## Integrin alpha-9 (ITGA9), Homo sapiens [Q13797]

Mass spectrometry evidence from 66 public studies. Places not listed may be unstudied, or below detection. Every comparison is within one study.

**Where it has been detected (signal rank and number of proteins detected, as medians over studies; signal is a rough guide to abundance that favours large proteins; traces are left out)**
  right atrial appendage	rank 450 of 3900 (1 study)
  testis	rank 1000 of 5700 (1 study)
  MNT-1 cells	rank 1200 of 5800 (2 studies, 890 to 1600)
  temporal artery	rank 1300 of 4200 (1 study)
  occipital artery	rank 1300 of 4200 (1 study)
  Kasumi-1 cells	rank 1600 of 4500 (1 study)
  left ventricle	rank 1600 of 4400 (2 studies, 760 to 2500)
  colon goblet cells	rank 2300 of 6800 (1 study)
  thoracic aorta	rank 2300 of 6800 (1 study)
  D283 Med cells	rank 2900 of 9600 (1 study)
  left atrium	rank 2200 of 5300 (1 study)
  pelvis bone marrow	rank 2300 of 5500 (1 study)
  heart left ventricle	rank 2600 of 6800 (2 studies)
  skull bone marrow	rank 2200 of 4300 (1 study)
  blood neutrophils	rank 1900 of 3100 (5 studies, 1500 to 2300)
  colon organoids	rank 3100 of 7500 (1 study)
  skeletal muscle	rank 2600 of 5100 (1 study)
  skull	rank 2600 of 5100 (1 study)
  skin tumor	rank 3100 of 6500 (1 study)
  transplanted colon organoids	rank 2700 of 4700 (1 study)
  TEX cells	rank 3300 of 6800 (1 study)
  right atrium	rank 2900 of 5300 (1 study)
  nasal mucosa	rank 2600 of 4000 (1 study)
  liver	rank 2900 of 4900 (10 studies, middle half 2700 to 3700)
  prostate cancer organoids	rank 3600 of 7100 (1 study)
  pelvis	rank 3300 of 5400 (1 study)
  vertebra bone marrow	rank 3300 of 5400 (1 study)
  Huh7 cells (Homo sapiens with Severe acute respiratory syndrome coronavirus 2)	rank 2900 of 4200 (1 study)
  vertebra	rank 3400 of 5700 (1 study)
  mammary xenograft tumor (Homo sapiens with Mus musculus)	rank 4000 of 8100 (1 study)
  CD34+ hematopoietic stem/progenitor cells	rank 4000 of 7000 (1 study)
  iPSC-derived neurons	rank 4500 of 8100 (3 studies, 2900 to 4500)
  adrenal gland	rank 4100 of 6300 (3 studies, 2400 to 4200)
  SK-N-BE(2) cells	rank 4500 of 7600 (1 study)
  GP2d cells	rank 4100 of 6200 (1 study)
  lentoid bodies	rank 5100 of 8700 (1 study)
  synovial membrane	rank 4900 of 7000 (1 study)
  trophectoderm-like cells	rank 5700 of 8600 (1 study)
  iPSC-derived cardiomyocytes	rank 6500 of 11000 (1 study)
  SK-MEL-28 cells	rank 7400 of 11000 (1 study)

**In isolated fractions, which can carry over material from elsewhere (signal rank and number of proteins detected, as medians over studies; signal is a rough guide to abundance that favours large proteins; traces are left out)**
  SUP-B15 cells, cell surface	rank 150 of 2300 (1 study)
  lung, extracellular vesicles	rank 540 of 1800 (1 study)

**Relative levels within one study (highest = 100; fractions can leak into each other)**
  MDA-MB-157 cells 100, HCC1143 cells 97, CAL-51 cells 54, HCC1419 cells 37, down to T47D cells 22
  SUP-B15 cells cell surface 100, RS4;11 cells cell surface 2, SEM cells cell surface 2, BV-173 cells cell surface 1
  SUP-B15 cells 100, TMD5 cells 68, CCRF-SB cells 52, Kasumi-2 cells 38, down to BE-13 cells 3

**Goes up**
  extracellular vesicles isolated from human amniotic fluid | term vs second trimester gestation | 1.8× (n=6)
  differentiated epithelial cells of human colon organoids grown in vitro vs stem cells of human colon organoids grown in vitro | differentiated cells vs stem cells | 1.8× (n=3)
  H9 human embryonic stem cells differentiating into induced neurons by NGN2 induction | day 2 vs day 0 of neuronal differentiation | 3.7× (n=2)
  H9 human embryonic stem cells differentiating into induced neurons by NGN2 induction | day 4 vs day 0 of neuronal differentiation | 4.6× (n=2)
  H9 human embryonic stem cells differentiating into induced neurons by NGN2 induction | day 6 vs day 0 of neuronal differentiation | 7.4× (n=2)
  H9 human embryonic stem cells differentiating into induced neurons by NGN2 induction | day 8 vs day 0 of neuronal differentiation | 7.5× (n=2); this study has 2 more such comparisons
  human iPSC-derived cardiomyocytes | day 60 vs day 5 of maturation, wild type | 5× (n=3)
  human iPSC-derived cardiomyocytes | day 60 vs day 5 of maturation, cTnC D65A mutant | 25× (n=3)
  human KOLF2.1J iPSCs differentiated into neurons in culture | day 3 of neuronal differentiation vs undifferentiated iPSCs | 400× (n=5)
  human KOLF2.1J iPSCs differentiated into neurons in culture | day 7 of neuronal differentiation vs undifferentiated iPSCs | 210× (n=5)
  human KOLF2.1J iPSCs differentiated into neurons in culture | day 10 of neuronal differentiation vs undifferentiated iPSCs | 110× (n=5)
  human KOLF2.1J iPSCs differentiated into neurons in culture | day 14 of neuronal differentiation vs undifferentiated iPSCs | 170× (n=5); this study has 2 more such comparisons
  human NGN3-inducible iPSC-derived neurons (NGN3m line) differentiated in culture | day 3 vs day 0 of doxycycline-induced NGN3 differentiation | quantified only in Day 3 (n=3)
  RIPA-soluble protein fraction of human liver tissue | severe alcohol-related hepatitis vs healthy liver | 1.8× (n=11)
  RIPA-soluble protein fraction of human liver tissue | alcohol-related cirrhosis vs healthy liver | 2.4× (n=11)

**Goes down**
  adrenal gland tissue from children | adrenocortical tumour vs normal adrenal tissue | 1.7× (n=32)
  human induced pluripotent stem cells 201B7 vs human dermal fibroblasts HDF1388 in culture | iPSC 201B7 vs parental dermal fibroblasts | quantified only in Fibroblasts (n=3)
  human induced pluripotent stem cells differentiated into keratinocytes in culture | passage 0 vs day 17 of differentiation | quantified only in Day 17 (n=5)
  liver tissue from patients with hepatocellular carcinoma | hepatocellular carcinoma tumor vs adjacent non-tumor tissue | 5.2× (n=124)
  lung tissue of non-small cell lung cancer patients | lung tumor vs normal tumor-adjacent tissue | 1.7× (n=25)
  early-stage non-small cell lung cancer tumours | large cell carcinoma vs adenocarcinoma | 1.5× (n=22)
  early-stage non-small cell lung cancer tumours | large cell neuroendocrine carcinoma vs adenocarcinoma | 1.3× (n=10)

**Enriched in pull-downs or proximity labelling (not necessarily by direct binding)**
  cell surface of human 293T cells | biotinylated glycoproteins vs non-biotinylated background, TECPR2 mutant cells | 61× (n=4)
  streptavidin pull-downs of cell-surface proximity-labelled human MEL562 melanoma cells | TLR7 probe vs IgG control | quantified only in TLR7 probe (n=3)

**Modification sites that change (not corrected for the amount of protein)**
  K1033 ubiquitylation (GlyGly on lysine) (Q13797): left atrial appendage tissue of patients undergoing cardiac valve surgery | atrial fibrillation vs sinus rhythm | 4.5× higher (n=3)